NOL8 – Nucleolar protein 8, Homo sapiens [Q76FK4] (entries 1 to 233 of 467)

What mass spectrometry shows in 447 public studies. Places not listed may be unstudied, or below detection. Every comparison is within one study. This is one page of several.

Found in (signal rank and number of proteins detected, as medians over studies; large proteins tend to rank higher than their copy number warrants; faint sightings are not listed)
* SUIT-2 cells; no. 46 of 2500 (1 study)
* OE33 cells; no. 270 of 3700 (1 study)
* RC-K8 cells; no. 420 of 7800 (1 study)
* QH cells; no. 300 of 3500 (1 study)
* NCI-H929 cells; no. 650 of 8500 (1 study)
* JJN-3 cells; no. 760 of 8400 (1 study)
* 1321N1 cells; no. 880 of 11000 (1 study)
* T2 cells; no. 730 of 4700 (1 study)
* KBM-7 cells; no. 950 of 7500 (1 study)
* HaCaT cells (Homo sapiens with Human alphaherpesvirus 1); no. 870 of 5800 (1 study)
* urothelial cells; no. 1000 of 7500 (1 study)
* NALM-6 cells; no. 1100 of 8100 (1 study)
* urothelial cells (Homo sapiens with BK polyomavirus); no. 1000 of 7500 (1 study)
* OCI-Ly1 cells; no. 1200 of 7900 (1 study)
* KYSE-270 cells; no. 1400 of 8300 (1 study)
* renal proximal tubular epithelial cells (Homo sapiens with BK polyomavirus); no. 1400 of 7500 (1 study)
* LM2 cells; no. 1400 of 7400 (1 study)
* MCF7 and T47D cells; no. 1400 of 7400 (1 study)
* renal proximal tubular epithelial cells; no. 1400 of 7500 (1 study)
* T-ALL cells; no. 1400 of 7500 (1 study)
* Flp-In T-REx 293 cells; no. 1600 of 8300 (1 study)
* 1BR3-hTERT cells; no. 1500 of 7400 (1 study)
* colorectal cancer organoids; no. 1400 of 6200 (1 study)
* SNU-C5 cells (Homo sapiens with Escherichia coli); no. 1800 of 9100 (1 study)
* fibroblasts (Homo sapiens with Human betaherpesvirus 5); no. 1600 of 6900 (1 study)
* D283 Med cells; no. 1900 of 9600 (1 study)
* SUM159PT cells; no. 1600 of 6800 (2 studies, 1300 to 1900)
* OVCAR-8 cells; no. 1600 of 6600 (1 study)
* LS180 cells; no. 2100 of 11000 (1 study)
* SNU-C5 cells; no. 1800 of 8000 (1 study)
* GP2d cells; no. 1600 of 6200 (1 study)
* 293T cells (Homo sapiens with Severe acute respiratory syndrome coronavirus 2); no. 1900 of 7600 (1 study)
* WM239A cells; no. 1800 of 7200 (1 study)
* TIG-3 cells; no. 1800 of 6700 (1 study)
* tonsil; no. 1500 of 5000 (1 study)
* ovarian clear cell carcinoma cells; no. 1700 of 6100 (1 study)
* CD34+ hematopoietic stem/progenitor cells; no. 1800 of 7000 (1 study)
* N/TERT-1 keratinocytes; no. 1800 of 6900 (1 study)
* KM12L4a cells; no. 1700 of 5600 (1 study)
* 293T cells; no. 1900 of 7600 (1 study)
* SEM cells; no. 2000 of 8100 (1 study)
* Huh7 cells (Homo sapiens with Severe acute respiratory syndrome coronavirus 2); no. 1900 of 7600 (1 study)
* BT-20 cells; no. 2000 of 8100 (1 study)
* TEX cells; no. 1900 of 6800 (1 study)
* MIA PaCa-2 cells; no. 1900 of 6500 (6 studies, 850 to 3600)
* CD34+ bone marrow cells; no. 1600 of 4100 (1 study)
* MEL202 R625G-DEG cells; no. 2200 of 7900 (1 study)
* RKO cells; no. 2000 of 6500 (6 studies, 530 to 3000)
* SNU-423 cells; no. 2000 of 6600 (1 study)
* NCI-H1568 cells; no. 2100 of 7200 (1 study)
* Burkitt lymphoma tumor; no. 1700 of 4900 (1 study)
* A375R cells; no. 1900 of 5600 (1 study)
* PSN1 cells; no. 2400 of 8900 (1 study)
* A549 cells (Homo sapiens with Influenza A virus); no. 2400 of 8800 (2 studies, 820 to 4000)
* U2OS cells; no. 2200 of 7400 (7 studies, 980 to 5800)
* K029A cells; no. 2100 of 6600 (1 study)
* HEK293T cells (Homo sapiens with Severe acute respiratory syndrome coronavirus 2); no. 1900 of 5200 (1 study)
* HT-1080 cells; no. 2500 of 8500 (2 studies, 2100 to 2800)
* cultured breast cell line; no. 2200 of 6900 (1 study)
* soleus muscle; no. 2100 of 5800 (1 study)
* DAOY cells; no. 2300 of 7000 (1 study)
* acute myeloid leukemia cells; no. 1800 of 4300 (1 study)
* HaCaT cells; no. 2600 of 8400 (3 studies, 930 to 4800)
* mesenchymal stem cells; no. 2300 of 6900 (2 studies, 1200 to 3500)
* bone marrow plasma cells; no. 2200 of 5900 (1 study)
* MDA-MB-468 cells; no. 2700 of 8800 (2 studies, 2400 to 3000)
* MOLT-4 cells; no. 2100 of 5600 (2 studies, 2100 to 2200)
* osteosarcoma cells; no. 2400 of 7100 (1 study)
* THP-1 macrophages (Homo sapiens with Vaccinia virus); no. 2500 of 7200 (1 study)
* Hep3B2.1-7 cells; no. 2400 of 6600 (1 study)
* Ishikawa cells; no. 2400 of 6800 (1 study)
* SK-MEL-28 cells; no. 3100 of 11000 (1 study)
* JeKo-1 cells; no. 2200 of 5500 (1 study)
* HL-60 cells; no. 2300 of 5800 (2 studies, 1600 to 3000)
* HEK293T cells; no. 2400 of 6700 (24 studies, middle half 1900 to 3600)
* A549-ACE2 cells (Homo sapiens with Severe acute respiratory syndrome coronavirus 2); no. 2400 of 6300 (1 study)
* MDA-MB-231 cells; no. 2500 of 6600 (9 studies, middle half 2100 to 3500)
* cancer cell lines; no. 2500 of 6900 (2 studies, 2400 to 2700)
* fibroblasts (Homo sapiens with human cytomegalovirus); no. 2500 of 6600 (1 study)
* OV231 cells; no. 2600 of 7200 (1 study)
* pancreatic cancer cells; no. 2400 of 6300 (3 studies, 2100 to 3700)
* Ramos cells; no. 2600 of 6600 (1 study)
* KM12 cells; no. 2300 of 5500 (2 studies, 1800 to 2800)
* BT-549 cells; no. 2500 of 6100 (2 studies, 1700 to 3200)
* HFFF-TERT fibroblasts (Homo sapiens with Human betaherpesvirus 5); no. 2600 of 7000 (2 studies, 2000 to 3300)
* PLB-985 cells; no. 2400 of 5900 (1 study)
* HEK293 Flp-In cells; no. 2900 of 8400 (1 study)
* KCNR cells; no. 3000 of 8700 (1 study)
* SW480 and SW620 cells; no. 1900 of 3700 (1 study)
* gastric cancer cell lines; no. 2800 of 7500 (1 study)
* LS1034 cells; no. 2900 of 7900 (1 study)
* K562 cells; no. 2700 of 6900 (16 studies, middle half 2000 to 3400)
* A549-ACE2 cells; no. 2600 of 6300 (1 study)
* hTERT RPE-1 cells; no. 2700 of 7100 (1 study)
* RD cells (Homo sapiens with Enterovirus A71); no. 1700 of 2600 (1 study)
* AsPC-1 cells; no. 2700 of 6700 (1 study)
* SW1463 cells; no. 3100 of 8600 (1 study)
* HCCLM3 cells; no. 2500 of 5800 (1 study)
* Jurkat cells; no. 2700 of 6500 (9 studies, middle half 2400 to 3700)
* SH-SY5Y cells; no. 3100 of 8600 (8 studies, middle half 2900 to 4300)
* tumor pericytes; no. 2500 of 5600 (1 study)
* fibroblasts (Homo sapiens with Murine respirovirus); no. 2900 of 7300 (1 study)
* OCI-AML2 cells; no. 2400 of 5200 (2 studies, 2000 to 2900)
* SW480 cells; no. 2800 of 6900 (7 studies, 1900 to 5000)
* fibroblasts; no. 2900 of 7300 (3 studies, 2300 to 4100)
* AMO-1 cells; no. 2100 of 3900 (2 studies, 1600 to 2600)
* KMS-34 cells; no. 2300 of 4700 (1 study)
* A-498 cells; no. 2900 of 7400 (1 study)
* kidney tubular epithelial cells; no. 3300 of 9200 (1 study)
* MAST109 cells; no. 3200 of 8700 (1 study)
* SD-1 cells; no. 2600 of 5700 (1 study)
* liver metastasis; no. 2900 of 7000 (1 study)
* UT-7 cells; no. 2600 of 5900 (1 study)
* H460 cells; no. 2800 of 6500 (1 study)
* Mast97 cells; no. 3200 of 8700 (1 study)
* RS4;11 cells; no. 2600 of 5800 (1 study)
* naive pluripotent stem cells; no. 2300 of 4300 (1 study)
* giant cell tumor of bone cells; no. 2900 of 7000 (1 study)
* embryonic stem cells; no. 3100 of 8000 (4 studies, 2900 to 3300)
* HEL92.1.7 cells; no. 2700 of 5800 (1 study)
* embryoid bodies; no. 3000 of 7200 (1 study)
* SCaBER cells; no. 2600 of 5400 (1 study)
* SW620 cells; no. 2900 of 6800 (3 studies, 1900 to 3700)
* bone marrow mesenchymal stem cells; no. 3000 of 7100 (1 study)
* CD4+ T cells; no. 3100 of 7700 (2 studies, 1700 to 4600)
* A549 cells (Homo sapiens with Simian adenovirus Y25 with Severe acute respiratory syndrome coronavirus 2); no. 2800 of 6400 (1 study)
* KM12C cells; no. 2900 of 6800 (1 study)
* OCI-AML3 cells; no. 2600 of 5200 (2 studies, 2200 to 3000)
* ARPE-19 cells; no. 3300 of 8300 (1 study)
* valve interstitial cells; no. 3100 of 7600 (1 study)
* Huh7 cells (Homo sapiens with MERS coronavirus); no. 3000 of 6900 (1 study)
* MM6 cells; no. 2800 of 5900 (1 study)
* KG-1 cells; no. 2800 of 6000 (1 study)
* HAP1 cells; no. 3100 of 7100 (9 studies, middle half 1300 to 4200)
* NB4 cells; no. 2800 of 6000 (1 study)
* BeWo b30 cells; no. 2300 of 4000 (1 study)
* BE(2)-C cells; no. 3100 of 7400 (1 study)
* SW1990 cells; no. 3000 of 7000 (1 study)
* SU.86.86 cells; no. 3200 of 7900 (1 study)
* iPSC-derived neural cells; no. 3300 of 8300 (1 study)
* Flp-In 293 cells; no. 3200 of 7700 (1 study)
* SF188 cells; no. 1900 of 2800 (1 study)
* NLF cells; no. 2200 of 3600 (1 study)
* A549 cells (Homo sapiens with Human adenovirus C serotype 5); no. 2800 of 5600 (1 study)
* Huh7 cells; no. 3200 of 7500 (8 studies, middle half 2500 to 4000)
* KG-1a cells; no. 2900 of 6000 (1 study)
* HFFF-TERT fibroblasts; no. 3100 of 6900 (2 studies)
* cultured cancer cells; no. 3400 of 8300 (1 study)
* EA.hy926 cells; no. 3300 of 7900 (2 studies, 3200 to 3400)
* U937 cells; no. 2800 of 5800 (5 studies, 1900 to 3500)
* RH36 cells; no. 2400 of 4300 (1 study)
* Caco-2 cells; no. 3100 of 6800 (3 studies, 2800 to 3600)
* 22Rv1 cells; no. 3000 of 6200 (2 studies, 2800 to 3100)
* HFFF-TERT fibroblasts (Homo sapiens with Vaccinia virus); no. 3100 of 6900 (2 studies, 3100 to 3200)
* AML blasts; no. 2900 of 5800 (2 studies, 1500 to 4200)
* ME-1 cells; no. 2900 of 5800 (1 study)
* RD cells; no. 3300 of 7700 (2 studies, 2100 to 4500)
* ML-2 cells; no. 2900 of 5800 (1 study)
* iPSC-derived retinal pigment epithelium; no. 3300 of 7600 (1 study)
* OCI-AML5 cells; no. 2900 of 5900 (1 study)
* A375 cells; no. 3000 of 6200 (9 studies, middle half 2100 to 3600)
* Calu-3 cells; no. 3300 of 7400 (1 study)
* colon cancer cells; no. 3000 of 6100 (1 study)
* Mono-Mac-6 cells; no. 3000 of 6000 (1 study)
* Calu-3 cells (Homo sapiens with Severe acute respiratory syndrome coronavirus 2); no. 3300 of 7400 (2 studies, 3100 to 3600)
* U-87 MG cells; no. 3400 of 7900 (2 studies, 3000 to 3900)
* T cells; no. 2400 of 3700 (1 study)
* HMC3 cells; no. 3500 of 8100 (2 studies, 2900 to 4000)
* PEO1 cells; no. 3100 of 6300 (1 study)
* Huh7 cells (Homo sapiens with SARS coronavirus); no. 3100 of 6500 (1 study)
* SIG-M5 cells; no. 3000 of 5800 (1 study)
* HCT116 cells; no. 3200 of 6700 (18 studies, middle half 2300 to 3500)
* foreskin fibroblasts; no. 3300 of 7200 (1 study)
* MCF7 cells; no. 3200 of 6800 (12 studies, middle half 1900 to 3900)
* T24 cells; no. 3500 of 7700 (2 studies, 1700 to 5200)
* HCT-15 cells; no. 3000 of 5900 (2 studies, 3000 to 3100)
* osteoblasts; no. 3300 of 7100 (1 study)
* articular chondrocytes; no. 3400 of 7200 (1 study)
* EOL-1 cells; no. 3000 of 5900 (1 study)
* MD55A3 cells; no. 3500 of 7700 (1 study)
* iPSC-derived neuronal cells; no. 3500 of 7600 (1 study)
* Kasumi-1 cells; no. 2700 of 4500 (3 studies, 1700 to 2800)
* U1 cells (Homo sapiens with Human immunodeficiency virus 1); no. 3200 of 6400 (1 study)
* HEK293 cells; no. 3400 of 7200 (25 studies, middle half 2500 to 4200)
* A549 cells; no. 3400 of 6900 (17 studies, middle half 2500 to 3900)
* Caco-2 cells (Homo sapiens with Severe acute respiratory syndrome coronavirus 2); no. 3200 of 5900 (2 studies, 2700 to 3600)
* NB1 cells; no. 3700 of 8300 (2 studies, 2100 to 5400)
* HMy2.C1R cells; no. 3600 of 7700 (1 study)
* HK-2 cells (Homo sapiens with Severe acute respiratory syndrome coronavirus 2); no. 2700 of 4300 (1 study)
* trophectoderm-like cells; no. 3900 of 8600 (1 study)
* THP-1 cells; no. 3300 of 6100 (7 studies, 1900 to 4100)
* SKM-1 cells; no. 3200 of 6000 (1 study)
* AML cells; no. 3200 of 5800 (4 studies, 830 to 3500)
* SK-MEL-147 cells; no. 3700 of 8000 (1 study)
* iPSC-derived astrocytes (Homo sapiens with JC polyomavirus); no. 3700 of 7600 (1 study)
* KM12SM cells; no. 3400 of 6700 (1 study)
* BLM cells; no. 3700 of 7700 (1 study)
* PL-21 cells; no. 3200 of 5700 (1 study)
* low-grade serous ovarian carcinoma cell lines; no. 3100 of 5500 (1 study)
* SK-MEL-2 cells; no. 3400 of 6600 (1 study)
* prostate cancer cells; no. 4200 of 9600 (1 study)
* T-REx-293 cells; no. 4000 of 8900 (1 study)
* LS174T cells; no. 3300 of 6000 (1 study)
* EBC-1 cells; no. 3000 of 5000 (2 studies, 1800 to 4300)
* MM.1S cells; no. 3200 of 5600 (8 studies, middle half 1900 to 3400)
* pluripotent stem cells; no. 3200 of 5600 (1 study)
* glioblastoma cells; no. 3700 of 7200 (1 study)
* MEG-01 cells; no. 3700 of 7400 (1 study)
* Panc 10.05 cells; no. 3200 of 5500 (1 study)
* pericytes (Homo sapiens with Severe acute respiratory syndrome coronavirus 2); no. 3500 of 6500 (1 study)
* HFFF-TERT fibroblasts (Homo sapiens with human cytomegalovirus); no. 3300 of 5800 (1 study)
* Hs 578T cells; no. 3300 of 5800 (1 study)
* SK-N-BE(2) cells; no. 3300 of 5600 (1 study)
* iPSC-derived midbrain progenitor cells; no. 3600 of 6700 (1 study)
* HepG2 cells; no. 3900 of 7800 (12 studies, middle half 3000 to 4900)
* SKOV3-IP1 cells; no. 3500 of 6300 (1 study)
* MOLM-13 cells; no. 3900 of 7600 (2 studies, 3200 to 4600)
* GAMG cells; no. 3700 of 7000 (2 studies, 3400 to 4000)
* pericytes (Homo sapiens with Human immunodeficiency virus 1 with Severe acute respiratory syndrome coronavirus 2); no. 3600 of 6500 (1 study)
* induced pluripotent stem cells; no. 4000 of 7800 (9 studies, middle half 3200 to 5000)
* tumor; no. 3500 of 6200 (1 study)
* mobilized peripheral blood CD34+ cells; no. 4100 of 8300 (1 study)
* SET-2 cells; no. 3500 of 5900 (1 study)
* A431 cells; no. 4000 of 8000 (2 studies, 3200 to 4900)
* leukemic stem/progenitor cells; no. 4000 of 7800 (1 study)
* A549-hACE2 cells (Homo sapiens with Severe acute respiratory syndrome coronavirus 2); no. 3700 of 6700 (1 study)
* VL-17A cells; no. 3600 of 6100 (1 study)
* retinal pigment epithelium; no. 3800 of 7100 (1 study)
* peripheral blood leukemia cells; no. 3400 of 5600 (3 studies, 3400 to 3800)
* umbilical vein endothelial cells; no. 3700 of 6500 (1 study)
* T47D cells; no. 3200 of 4800 (1 study)
* NCI-H1975 cells; no. 4100 of 7900 (1 study)
* A549-hACE2 cells; no. 3800 of 6700 (1 study)